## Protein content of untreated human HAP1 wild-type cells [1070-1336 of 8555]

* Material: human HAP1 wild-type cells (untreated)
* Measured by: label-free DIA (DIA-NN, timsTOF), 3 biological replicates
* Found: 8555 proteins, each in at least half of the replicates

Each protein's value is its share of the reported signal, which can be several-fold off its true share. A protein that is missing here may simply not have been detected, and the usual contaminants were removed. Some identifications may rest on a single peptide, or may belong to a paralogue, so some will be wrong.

Elongation factor Ts, mitochondrial (TSFM) [P43897]: 0.019%; Inositol monophosphatase 1 (IMPA1) [P29218]: 0.019%; 17S U2 SnRNP complex component HTATSF1 (HTATSF1) [O43719]: 0.019%; Dolichyl-diphosphooligosaccharide--protein glycosyltransferase subunit STT3A (STT3A) [P46977]: 0.019%; Surfeit locus protein 4 (SURF4) [O15260]: 0.019%; U4/U6 small nuclear ribonucleoprotein Prp3 (PRPF3) [O43395]: 0.019%; ATP synthase peripheral stalk subunit b, mitochondrial (ATP5PB) [P24539]: 0.019%; Elongin-C (ELOC) [Q15369]: 0.019%; ATP-binding cassette sub-family F member 1 (ABCF1) [Q8NE71]: 0.019%; Condensin complex subunit 1 (NCAPD2) [Q15021]: 0.019%; Cilia- and flagella-associated protein 20 (CFAP20) [Q9Y6A4]: 0.019%; NADH-cytochrome b5 reductase 3 (CYB5R3) [P00387]: 0.019%; SAP domain-containing ribonucleoprotein (SARNP) [P82979]: 0.019%; Cytoplasmic dynein 1 light intermediate chain 1 (DYNC1LI1) [Q9Y6G9]: 0.019%; NADH dehydrogenase [ubiquinone] 1 alpha subcomplex subunit 8 (NDUFA8) [P51970]: 0.019%; Double-strand-break repair protein rad21 homolog (RAD21) [O60216]: 0.019%; RNA-binding protein PNO1 (PNO1) [Q9NRX1]: 0.019%; Tyrosine-protein kinase CSK (CSK) [P41240]: 0.019%; SRA stem-loop-interacting RNA-binding protein, mitochondrial (SLIRP) [Q9GZT3]: 0.019%.
AP-1 complex subunit mu-1 (AP1M1) [Q9BXS5]: 0.019%; Replication factor C subunit 2 (RFC2) [P35250]: 0.019%; NADH dehydrogenase [ubiquinone] flavoprotein 1, mitochondrial (NDUFV1) [P49821]: 0.019%; 5-taurinomethyluridine-[tRNA] synthase subunit MTO1, mitochondrial (MTO1) [Q9Y2Z2]: 0.019%; Proline-, glutamic acid- and leucine-rich protein 1 (PELP1) [Q8IZL8]: 0.019%; Casein kinase II subunit beta (CSNK2B) [P67870]: 0.019%; Aspartate--tRNA ligase, mitochondrial (DARS2) [Q6PI48]: 0.019%; Glucosamine-6-phosphate deaminase 1 (GNPDA1) [P46926]: 0.018%; Filamin-B (FLNB) [O75369]: 0.018%; Proteasome assembly chaperone 2 (PSMG2) [Q969U7]: 0.018%; Arginine/serine-rich coiled-coil protein 2 (RSRC2) [Q7L4I2]: 0.018%; DNA-directed RNA polymerase II subunit RPB2 (POLR2B) [P30876]: 0.018%; ADP/ATP translocase 1 (SLC25A4) [P12235]: 0.018%; Ribonucleoprotein PTB-binding 1 (RAVER1) [Q8IY67]: 0.018%; Heterogeneous nuclear ribonucleoprotein H2 (HNRNPH2) [P55795]: 0.018%; Dual specificity mitogen-activated protein kinase kinase 1 (MAP2K1) [Q02750]: 0.018%; Ubiquilin-1 (UBQLN1) [Q9UMX0]: 0.018%; eIF5-mimic protein 2 (BZW1) [Q7L1Q6]: 0.018%; Scaffold attachment factor B2 (SAFB2) [Q14151]: 0.018%.
UV excision repair protein RAD23 homolog A (RAD23A) [P54725]: 0.018%; Interferon-induced, double-stranded RNA-activated protein kinase (EIF2AK2) [P19525]: 0.018%; Dynactin subunit 1 (DCTN1) [Q14203]: 0.018%; Developmentally-regulated GTP-binding protein 1 (DRG1) [Q9Y295]: 0.018%; Structural maintenance of chromosomes protein 4 (SMC4) [Q9NTJ3]: 0.018%; DnaJ homolog subfamily A member 3, mitochondrial (DNAJA3) [Q96EY1]: 0.018%; CCR4-NOT transcription complex subunit 1 (CNOT1) [A5YKK6]: 0.018%; Catalase (CAT) [P04040]: 0.018%; Src substrate cortactin (CTTN) [Q14247]: 0.018%; Ataxin-2-like protein (ATXN2L) [Q8WWM7]: 0.018%; Tumor protein D52 (TPD52) [P55327]: 0.018%; Succinyl-CoA:3-ketoacid coenzyme A transferase 1, mitochondrial (OXCT1) [P55809]: 0.018%; Metaxin-1 (MTX1) [Q13505]: 0.018%; Calcium-regulated heat-stable protein 1 (CARHSP1) [Q9Y2V2]: 0.018%; Ubiquitin-associated protein 2-like (UBAP2L) [Q14157]: 0.018%; Kinesin light chain 1 (KLC1) [Q07866]: 0.018%; N-acetylneuraminate-9-phosphate synthase (NANS) [Q9NR45]: 0.018%; Kinesin-like protein KIF2C (KIF2C) [Q99661]: 0.018%; DDB1- and CUL4-associated factor 7 (DCAF7) [P61962]: 0.018%.
Large subunit GTPase 1 homolog (LSG1) [Q9H089]: 0.018%; NudC domain-containing protein 2 (NUDCD2) [Q8WVJ2]: 0.018%; Ubiquitin carboxyl-terminal hydrolase 9X (USP9X) [Q93008]: 0.018%; WD repeat-containing protein 82 (WDR82) [Q6UXN9]: 0.018%; ATP-binding cassette sub-family F member 2 (ABCF2) [Q9UG63]: 0.018%; ATP-dependent RNA helicase DDX39A (DDX39A) [O00148]: 0.018%; Small glutamine-rich tetratricopeptide repeat-containing protein alpha (SGTA) [O43765]: 0.018%; WD repeat-containing protein 43 (WDR43) [Q15061]: 0.018%; PH-interacting protein (PHIP) [Q8WWQ0]: 0.018%; Aflatoxin B1 aldehyde reductase member 2 (AKR7A2) [O43488]: 0.018%; Peptidyl-prolyl cis-trans isomerase-like 1 (PPIL1) [Q9Y3C6]: 0.018%; Kinesin-like protein KIF11 (KIF11) [P52732]: 0.018%; Pterin-4-alpha-carbinolamine dehydratase (PCBD1) [P61457]: 0.018%; Leucine-rich repeat-containing protein 47 (LRRC47) [Q8N1G4]: 0.018%; Serine/threonine-protein kinase 26 (STK26) [Q9P289]: 0.018%; Phosphoribosyl pyrophosphate synthase-associated protein 2 (PRPSAP2) [O60256]: 0.018%; Mini-chromosome maintenance complex-binding protein (MCMBP) [Q9BTE3]: 0.018%; Endoplasmic reticulum membrane protein complex subunit 7 (EMC7) [Q9NPA0]: 0.018%; Sorbitol dehydrogenase (SORD) [Q00796]: 0.018%.
Cell division cycle and apoptosis regulator protein 1 (CCAR1) [Q8IX12]: 0.018%; Protein transport protein Sec61 subunit beta (SEC61B) [P60468]: 0.018%; Anaphase-promoting complex subunit 7 (ANAPC7) [Q9UJX3]: 0.018%; Zinc finger CCCH domain-containing protein 14 (ZC3H14) [Q6PJT7]: 0.018%; General vesicular transport factor p115 (USO1) [O60763]: 0.018%; Hepatoma-derived growth factor (HDGF) [P51858]: 0.018%; Glycogenin-1 (GYG1) [P46976]: 0.018%; ATP-dependent clpX-like chaperone, mitochondrial (CLPX) [O76031]: 0.018%; General transcription factor 3C polypeptide 1 (GTF3C1) [Q12789]: 0.018%; COP9 signalosome complex subunit 8 (COPS8) [Q99627]: 0.017%; Mediator of DNA damage checkpoint protein 1 (MDC1) [Q14676]: 0.017%; Cleavage and polyadenylation specificity factor subunit 7 (CPSF7) [Q8N684]: 0.017%; Vesicle-fusing ATPase (NSF) [P46459]: 0.017%; Sideroflexin-1 (SFXN1) [Q9H9B4]: 0.017%; TIP41-like protein (TIPRL) [O75663]: 0.017%; Structural maintenance of chromosomes protein 3 (SMC3) [Q9UQE7]: 0.017%; OCIA domain-containing protein 1 (OCIAD1) [Q9NX40]: 0.017%; mRNA export factor RAE1 (RAE1) [P78406]: 0.017%; Protein Aster-C (GRAMD1C) [Q8IYS0]: 0.017%.
Alpha-adducin (ADD1) [P35611]: 0.017%; DNA-directed RNA polymerases I, II, and III subunit RPABC2 (POLR2F) [P61218]: 0.017%; Charged multivesicular body protein 4b (CHMP4B) [Q9H444]: 0.017%; Arginine and glutamate-rich protein 1 (ARGLU1) [Q9NWB6]: 0.017%; Density-regulated protein (DENR) [O43583]: 0.017%; YTH domain-containing family protein 2 (YTHDF2) [Q9Y5A9]: 0.017%; Nucleolar protein 58 (NOP58) [Q9Y2X3]: 0.017%; Chromodomain-helicase-DNA-binding protein 8 (CHD8) [Q9HCK8]: 0.017%; ATP-dependent RNA helicase DDX19A (DDX19A) [Q9NUU7]: 0.017%; Nucleolar complex protein 2 homolog (NOC2L) [Q9Y3T9]: 0.017%; Cytochrome b-c1 complex subunit 1, mitochondrial (UQCRC1) [P31930]: 0.017%; Ubiquitin-conjugating enzyme E2 R2 (UBE2R2) [Q712K3]: 0.017%; Platelet-activating factor acetylhydrolase IB subunit beta (PAFAH1B1) [P43034]: 0.017%; Probable rRNA-processing protein EBP2 (EBNA1BP2) [Q99848]: 0.017%; U3 small nucleolar RNA-interacting protein 2 (RRP9) [O43818]: 0.017%; Exosome complex component RRP41 (EXOSC4) [Q9NPD3]: 0.017%; Histone acetyltransferase type B catalytic subunit (HAT1) [O14929]: 0.017%; Translin (TSN) [Q15631]: 0.017%; Serine/threonine-protein phosphatase 6 regulatory subunit 3 (PPP6R3) [Q5H9R7]: 0.017%.
Cyclin-K (CCNK) [O75909]: 0.017%; TATA-binding protein-associated factor 2N (TAF15) [Q92804]: 0.017%; Mitochondrial import inner membrane translocase subunit Tim8 B (TIMM8B) [Q9Y5J9]: 0.017%; Scaffold attachment factor B1 (SAFB) [Q15424]: 0.017%; Ubiquitin-like modifier-activating enzyme 6 (UBA6) [A0AVT1]: 0.017%; Prolyl 3-hydroxylase OGFOD1 (OGFOD1) [Q8N543]: 0.017%; Protein SEC13 homolog (SEC13) [P55735]: 0.017%; Protein RRP5 homolog (PDCD11) [Q14690]: 0.017%; Ribosomal protein eS27-like (RPS27L) [Q71UM5]: 0.017%; Aminopeptidase B (RNPEP) [Q9H4A4]: 0.017%; Anamorsin (CIAPIN1) [Q6FI81]: 0.017%; Importin subunit alpha-7 (KPNA6) [O60684]: 0.017%; GRB10-interacting GYF protein 2 (GIGYF2) [Q6Y7W6]: 0.017%; Ribosomal RNA processing protein 1 homolog B (RRP1B) [Q14684]: 0.017%; Signal recognition particle 14 kDa protein (SRP14) [P37108]: 0.017%; Cullin-4B (CUL4B) [Q13620]: 0.017%; Adenylosuccinate lyase (ADSL) [P30566]: 0.017%; Retrotransposon-derived protein PEG10 (PEG10) [Q86TG7]: 0.017%; Crk-like protein (CRKL) [P46109]: 0.017%.
Tumor protein D54 (TPD52L2) [O43399]: 0.017%; Ribosome maturation protein SBDS (SBDS) [Q9Y3A5]: 0.017%; KH domain-containing RNA-binding protein QKI (QKI) [Q96PU8]: 0.017%; PDZ and LIM domain protein 1 (PDLIM1) [O00151]: 0.017%; Transducin beta-like protein 3 (TBL3) [Q12788]: 0.017%; Eukaryotic translation initiation factor 3 subunit M (EIF3M) [Q7L2H7]: 0.017%; Ubiquitin domain-containing protein UBFD1 (UBFD1) [O14562]: 0.017%; Galectin-1 (LGALS1) [P09382]: 0.017%; Integrin beta-1 (ITGB1) [P05556]: 0.017%; SH3 domain-binding glutamic acid-rich-like protein 3 (SH3BGRL3) [Q9H299]: 0.017%; Ubiquitin-like protein 4A (UBL4A) [P11441]: 0.017%; Thymidylate kinase (DTYMK) [P23919]: 0.017%; ADP-ribosylation factor 5 (ARF5) [P84085]: 0.017%; Aladin (AAAS) [Q9NRG9]: 0.016%; Ribonucleases P/MRP protein subunit POP1 (POP1) [Q99575]: 0.016%; Nicotinamide phosphoribosyltransferase (NAMPT) [P43490]: 0.016%; NudC domain-containing protein 1 (NUDCD1) [Q96RS6]: 0.016%; Translocon-associated protein subunit gamma (SSR3) [Q9UNL2]: 0.016%; Serine/arginine-rich splicing factor 5 (SRSF5) [Q13243]: 0.016%.
Small ribosomal subunit protein mS22 (MRPS22) [P82650]: 0.016%; Tyrosine-protein kinase FRK (FRK) [P42685]: 0.016%; Far upstream element-binding protein 3 (FUBP3) [Q96I24]: 0.016%; Corrinoid adenosyltransferase MMAB (MMAB) [Q96EY8]: 0.016%; Delta(24)-sterol reductase (DHCR24) [Q15392]: 0.016%; Nuclear pore complex protein Nup88 (NUP88) [Q99567]: 0.016%; Coiled-coil domain-containing protein 86 (CCDC86) [Q9H6F5]: 0.016%; Replication protein A 14 kDa subunit (RPA3) [P35244]: 0.016%; Protein phosphatase 1 regulatory subunit 7 (PPP1R7) [Q15435]: 0.016%; Nuclear transcription factor Y subunit gamma (NFYC) [Q13952]: 0.016%; Phosphatidylinositol transfer protein beta isoform (PITPNB) [P48739]: 0.016%; Serine/threonine-protein phosphatase 2A 56 kDa regulatory subunit delta isoform (PPP2R5D) [Q14738]: 0.016%; THUMP domain-containing protein 1 (THUMPD1) [Q9NXG2]: 0.016%; ATP-dependent RNA helicase DHX30 (DHX30) [Q7L2E3]: 0.016%; Cathepsin Z (CTSZ) [Q9UBR2]: 0.016%; V-type proton ATPase subunit B, brain isoform (ATP6V1B2) [P21281]: 0.016%; Constitutive coactivator of PPAR-gamma-like protein 1 (FAM120A) [Q9NZB2]: 0.016%; Elongation factor-like GTPase 1 (EFL1) [Q7Z2Z2]: 0.016%; Casein kinase I isoform alpha (CSNK1A1) [P48729]: 0.016%.
Profilin-2 (PFN2) [P35080]: 0.016%; Lysosomal Pro-X carboxypeptidase (PRCP) [P42785]: 0.016%; Tubulin beta-2A chain (TUBB2A) [Q13885]: 0.016%; mRNA cap guanine-N(7) methyltransferase (RNMT) [O43148]: 0.016%; Translation initiation factor eIF2B subunit alpha (EIF2B1) [Q14232]: 0.016%; Spartin (SPART) [Q8N0X7]: 0.016%; BRCA2 and CDKN1A-interacting protein (BCCIP) [Q9P287]: 0.016%; Pyridoxal-dependent decarboxylase domain-containing protein 1 (PDXDC1) [Q6P996]: 0.016%; Aldehyde dehydrogenase X, mitochondrial (ALDH1B1) [P30837]: 0.016%; Nuclear pore complex protein Nup205 (NUP205) [Q92621]: 0.016%; Septin-2 (SEPTIN2) [Q15019]: 0.016%; Peptidyl-prolyl cis-trans isomerase FKBP10 (FKBP10) [Q96AY3]: 0.016%; Enhancer of mRNA-decapping protein 4 (EDC4) [Q6P2E9]: 0.016%; HLA class I histocompatibility antigen, C alpha chain (HLA-C) [P10321]: 0.016%; ATPase family gene 2 protein homolog A (AFG2A) [Q8NB90]: 0.016%; Radixin (RDX) [P35241]: 0.016%; Cystatin-B (CSTB) [P04080]: 0.016%; Mitochondrial inner membrane m-AAA protease component AFG3L2 (AFG3L2) [Q9Y4W6]: 0.016%; Cytochrome c1, heme protein, mitochondrial (CYC1) [P08574]: 0.016%.
Na(+)/H(+) exchange regulatory cofactor NHE-RF1 (NHERF1) [O14745]: 0.016%; Dynactin subunit 2 (DCTN2) [Q13561]: 0.016%; RNA-binding protein NOB1 (NOB1) [Q9ULX3]: 0.016%; Elongin-B (ELOB) [Q15370]: 0.016%; PHD finger protein 6 (PHF6) [Q8IWS0]: 0.016%; Medium-chain specific acyl-CoA dehydrogenase, mitochondrial (ACADM) [P11310]: 0.016%; Ribosome biogenesis protein BRX1 homolog (BRIX1) [Q8TDN6]: 0.016%; 2,4-dienoyl-CoA reductase [(3E)-enoyl-CoA-producing], mitochondrial (DECR1) [Q16698]: 0.016%; Cold-inducible RNA-binding protein (CIRBP) [Q14011]: 0.016%; Ubiquitin recognition factor in ER-associated degradation protein 1 (UFD1) [Q92890]: 0.016%; NADH dehydrogenase [ubiquinone] 1 beta subcomplex subunit 10 (NDUFB10) [O96000]: 0.016%; ADP-ribosylation factor-like protein 1 (ARL1) [P40616]: 0.016%; Dynamin-1-like protein (DNM1L) [O00429]: 0.016%; Alpha-aminoadipic semialdehyde synthase, mitochondrial (AASS) [Q9UDR5]: 0.016%; NADH dehydrogenase [ubiquinone] iron-sulfur protein 2, mitochondrial (NDUFS2) [O75306]: 0.016%; Nuclear pore complex protein Nup214 (NUP214) [P35658]: 0.016%; High mobility group nucleosome-binding domain-containing protein 5 (HMGN5) [P82970]: 0.016%; DNA ligase 3 (LIG3) [P49916]: 0.016%; RNA transcription, translation and transport factor protein (RTRAF) [Q9Y224]: 0.016%.
Nuclear pore complex protein Nup98-Nup96 (NUP98) [P52948]: 0.016%; Ubiquitin carboxyl-terminal hydrolase isozyme L5 (UCHL5) [Q9Y5K5]: 0.016%; Dipeptidyl peptidase 3 (DPP3) [Q9NY33]: 0.016%; Coiled-coil domain-containing protein 124 (CCDC124) [Q96CT7]: 0.016%; Ribonucleoside-diphosphate reductase subunit M2 (RRM2) [P31350]: 0.016%; Trafficking protein particle complex subunit 3 (TRAPPC3) [O43617]: 0.016%; Prefoldin subunit 1 (PFDN1) [O60925]: 0.016%; Glycerol-3-phosphate dehydrogenase, mitochondrial (GPD2) [P43304]: 0.016%; AP-1 complex subunit gamma-1 (AP1G1) [O43747]: 0.016%; Heme oxygenase 2 (HMOX2) [P30519]: 0.016%; Bystin (BYSL) [Q13895]: 0.016%; Elongator complex protein 3 (ELP3) [Q9H9T3]: 0.016%; Mitochondrial-processing peptidase subunit alpha (PMPCA) [Q10713]: 0.016%; Elongin-A (ELOA) [Q14241]: 0.016%; Ubiquitin-conjugating enzyme E2 K (UBE2K) [P61086]: 0.015%; WW domain-binding protein 11 (WBP11) [Q9Y2W2]: 0.015%; Microsomal glutathione S-transferase 1 (MGST1) [P10620]: 0.015%; Tetraspanin-3 (TSPAN3) [O60637]: 0.015%; Probable ATP-dependent RNA helicase DDX47 (DDX47) [Q9H0S4]: 0.015%.
Nuclear pore complex protein Nup133 (NUP133) [Q8WUM0]: 0.015%; Filamin-C (FLNC) [Q14315]: 0.015%; 2-iminobutanoate/2-iminopropanoate deaminase (RIDA) [P52758]: 0.015%; Choline/ethanolaminephosphotransferase 1 (CEPT1) [Q9Y6K0]: 0.015%; Mitochondrial proton/calcium exchanger protein (LETM1) [O95202]: 0.015%; 3-oxoacyl-[acyl-carrier-protein] reductase (CBR4) [Q8N4T8]: 0.015%; Nucleolar complex protein 4 homolog (NOC4L) [Q9BVI4]: 0.015%; Zinc phosphodiesterase ELAC protein 2 (ELAC2) [Q9BQ52]: 0.015%; Ribosome biogenesis regulatory protein homolog (RRS1) [Q15050]: 0.015%; COP9 signalosome complex subunit 3 (COPS3) [Q9UNS2]: 0.015%; Ras-related protein Rab-21 (RAB21) [Q9UL25]: 0.015%; Squalene synthase (FDFT1) [P37268]: 0.015%; YTH domain-containing family protein 3 (YTHDF3) [Q7Z739]: 0.015%; Calpain small subunit 1 (CAPNS1) [P04632]: 0.015%; Eukaryotic peptide chain release factor GTP-binding subunit ERF3B (GSPT2) [Q8IYD1]: 0.015%; Survival of motor neuron-related-splicing factor 30 (SMNDC1) [O75940]: 0.015%; Transforming acidic coiled-coil-containing protein 3 (TACC3) [Q9Y6A5]: 0.015%; Nuclear pore complex protein Nup160 (NUP160) [Q12769]: 0.015%; DnaJ homolog subfamily C member 10 (DNAJC10) [Q8IXB1]: 0.015%.
Mesencephalic astrocyte-derived neurotrophic factor (MANF) [P55145]: 0.015%; Cytoplasmic dynein 1 intermediate chain 2 (DYNC1I2) [Q13409]: 0.015%; Endothelial differentiation-related factor 1 (EDF1) [O60869]: 0.015%; Polyglutamine-binding protein 1 (PQBP1) [O60828]: 0.015%; Condensin complex subunit 3 (NCAPG) [Q9BPX3]: 0.015%; ATP-dependent 6-phosphofructokinase, liver type (PFKL) [P17858]: 0.015%; Clathrin light chain B (CLTB) [P09497]: 0.015%; WD repeat-containing protein 5 (WDR5) [P61964]: 0.015%; NHL repeat-containing protein 2 (NHLRC2) [Q8NBF2]: 0.015%; 60S ribosome subunit biogenesis protein NIP7 homolog (NIP7) [Q9Y221]: 0.015%; NADH dehydrogenase [ubiquinone] iron-sulfur protein 3, mitochondrial (NDUFS3) [O75489]: 0.015%; DNA mismatch repair protein Msh2 (MSH2) [P43246]: 0.015%; Succinate--CoA ligase [GDP-forming] subunit beta, mitochondrial (SUCLG2) [Q96I99]: 0.015%; Protein-L-isoaspartate(D-aspartate) O-methyltransferase (PCMT1) [P22061]: 0.015%; Helicase MOV-10 (MOV10) [Q9HCE1]: 0.015%; Tyrosine-protein phosphatase non-receptor type 9 (PTPN9) [P43378]: 0.015%; Annexin A7 (ANXA7) [P20073]: 0.015%; Acyl-CoA-binding protein (DBI) [P07108]: 0.015%; Ribosome-recycling factor, mitochondrial (MRRF) [Q96E11]: 0.015%.
Dynamin-like GTPase OPA1, mitochondrial (OPA1) [O60313]: 0.015%.